# Ahcyl1 (S-adenosylhomocysteine hydrolase-like protein 1), Rattus norvegicus

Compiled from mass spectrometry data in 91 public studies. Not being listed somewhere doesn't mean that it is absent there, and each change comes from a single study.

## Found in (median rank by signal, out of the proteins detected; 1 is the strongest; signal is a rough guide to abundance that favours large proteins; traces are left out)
  cerebellum molecular layer	no. 120 of 5100 (1 study)
  cerebellar white matter	no. 140 of 4900 (1 study)
  spinal cord	no. 170 of 5500 (4 studies, 95 to 340)
  C6 cells	no. 110 of 1300 (1 study)
  medial amygdala	no. 230 of 4500 (1 study)
  spermatocytes	no. 230 of 4300 (1 study)
  Sertoli cells	no. 260 of 4400 (1 study)
  spermatids	no. 260 of 4200 (1 study)
  lateral septum	no. 260 of 3800 (1 study)
  frontal cortex	no. 330 of 5800 (2 studies, 290 to 370)
  trigeminal ganglion	no. 350 of 4800 (1 study)
  brain	no. 320 of 3200 (9 studies, middle half 240 to 350)
  visual cortex	no. 270 of 1900 (1 study)
  nucleus accumbens	no. 520 of 5900 (2 studies, 450 to 590)
  spinal dorsal horn	no. 280 of 1700 (1 study)
  hippocampus	no. 440 of 4000 (11 studies, middle half 290 to 830)
  neocortex	no. 430 of 3300 (1 study)
  medial prefrontal cortex	no. 630 of 4500 (1 study)
  PC12 cells	no. 600 of 3600 (3 studies, 560 to 1500)
  INS-1E cells	no. 820 of 6300 (2 studies, 550 to 1100)
  R28 cells	no. 720 of 4200 (1 study)
  retina	no. 280 of 520 (2 studies, 160 to 400)
  cerebral cortex	no. 800 of 3900 (1 study)
  ependymal cells	no. 440 of 1100 (1 study)
  cardiac fibroblasts	no. 700 of 2800 (1 study)
  kidney	no. 860 of 4000 (6 studies, 740 to 3300)
  bone marrow mesenchymal stromal cells	no. 1300 of 7300 (1 study)
  NR8383 cells	no. 910 of 3700 (2 studies, 830 to 990)
  oligodendrocyte precursor cells	no. 900 of 3400 (1 study)
  lung	no. 1100 of 5100 (3 studies)
  astrocytes	no. 960 of 3700 (1 study)
  atrial cardiomyocytes	no. 1300 of 4400 (1 study)
  biotube graft	no. 760 of 1600 (1 study)
  INS-1 cells	no. 1400 of 5000 (1 study)
  cardiomyocytes	no. 1200 of 4000 (3 studies, 1100 to 2300)
  testis	no. 1100 of 3000 (4 studies, 930 to 1300)
  spleen	no. 1100 of 2600 (1 study)
  NR8383 macrophages	no. 810 of 1300 (1 study)
  INS-1 832/13 cells	no. 1400 of 3200 (1 study)
  submandibular gland	no. 1700 of 4700 (1 study)
  heart	no. 1700 of 4500 (6 studies, 1600 to 3200)
  skeletal muscle	no. 1700 of 3400 (1 study)
  right ventricle	no. 2100 of 5300 (1 study)
  cultured neuronal cells	no. 2400 of 6300 (1 study)
  heart primordium	no. 2600 of 7200 (1 study)
  right atrium	no. 2300 of 5700 (1 study)
  left ventricle	no. 2300 of 5400 (1 study)
  neurointermediate lobe of pituitary	no. 2700 of 7400 (2 studies, 2600 to 2900)
  liver	no. 1900 of 3400 (9 studies, middle half 1500 to 2300)
  left atrium	no. 2500 of 5600 (1 study)
  primitive heart tube	no. 2900 of 7100 (1 study)
  thymus	no. 2300 of 3800 (1 study)
  RCS cells	no. 2200 of 3400 (1 study)
  cortical neurons	no. 2700 of 4700 (1 study)
  glomerulus	no. 3300 of 6200 (1 study)
  heart left ventricle	no. 2600 of 3900 (1 study)
  kidney tubules	no. 3500 of 5900 (1 study)

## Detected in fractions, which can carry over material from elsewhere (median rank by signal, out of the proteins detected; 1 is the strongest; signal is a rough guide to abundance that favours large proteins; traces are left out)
  frontal cortex, synaptosomes	no. 300 of 6700 (1 study)
  prefrontal cortex, cytosol	no. 150 of 1200 (2 studies)
  prefrontal cortex, non-synaptic mitochondria	no. 180 of 960 (1 study)
  striatum, membranes	no. 280 of 2400 (1 study)
  prefrontal cortex, synaptosomes	no. 270 of 1800 (1 study)
  hippocampus, synaptoneurosomes	no. 430 of 3800 (1 study)
  INS-1E cells, cytoplasm	no. 600 of 6800 (1 study)
  cultured neurons, membranes	no. 480 of 2300 (1 study)
  L6 myoblasts, membranes	no. 1600 of 6200 (1 study)
  liver, microsomes	no. 1500 of 5400 (1 study)
  INS-1E cells, membranes	no. 2100 of 9300 (1 study)
  INS-1E cells, nucleus	no. 2400 of 9300 (1 study)

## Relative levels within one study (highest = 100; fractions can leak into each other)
  brain 100, kidney 20, testis 14, lung 9, down to heart 4
  kidney 100, testis 57, lung 45, skeletal muscle 23
  angiotumoroids 100, microvascular fragment spheroids 53, tumor cell spheroids 47
  fractions of INS-1E cells: cytoplasm 100, whole 37, membranes 14, nucleus 13

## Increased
  angiotumoroids of primary rat breast tumor cells co-cultured with adipose-derived microvascular fragments in low-attachment culture vs spheroids of primary rat breast tumor cells grown in low-attachment culture; angiotumoroid (tumor cells plus microvascular fragments) vs tumor cell spheroid: 2.1-fold (n=4)
  angiotumoroids of primary rat breast tumor cells co-cultured with adipose-derived microvascular fragments in low-attachment culture vs spheroids of rat adipose-derived microvascular fragments grown in low-attachment culture; angiotumoroid (tumor cells plus microvascular fragments) vs microvascular fragment spheroid: 1.8-fold (n=4)

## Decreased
  right cerebral cortex of adult rats; MCAO with 7 days reperfusion vs sham: 1.6-fold (n=4)

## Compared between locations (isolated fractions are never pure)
  Rattus norvegicus brain; synaptic vesicle fraction vs synaptosome fraction: 5.1-fold lower (n=3)
  Rattus norvegicus; brain vs liver: 15-fold higher (n=3)
  Rattus norvegicus; cardiac fibroblasts vs cardiomyocytes: 1.7-fold higher (n=3)
  Rattus norvegicus INS-1E cells; cytoplasm vs total lysate: 2-fold higher (n=3)
  Rattus norvegicus INS-1E cells; membrane fraction vs total lysate: 3-fold lower (n=3)
  Rattus norvegicus INS-1E cells; nucleus vs total lysate: 2.8-fold lower (n=3)
  Rattus norvegicus; kidney vs lung: 2.4-fold higher (n=8, technical repeats)
  Rattus norvegicus; kidney vs liver: 3.8-fold higher (n=3)
  Rattus norvegicus; liver vs brain: 23-fold lower (n=8, technical repeats)
  Rattus norvegicus; lung vs kidney: 2.3-fold lower (n=4)
  Rattus norvegicus; leg muscle vs kidney: 3.9-fold lower (n=4)
  Rattus norvegicus; testis vs liver, both fresh frozen: 2.1-fold higher (n=4)
  Rattus norvegicus; testis vs kidney: 1.7-fold lower (n=4)
  Rattus norvegicus; testis vs liver: 2.5-fold higher (n=3)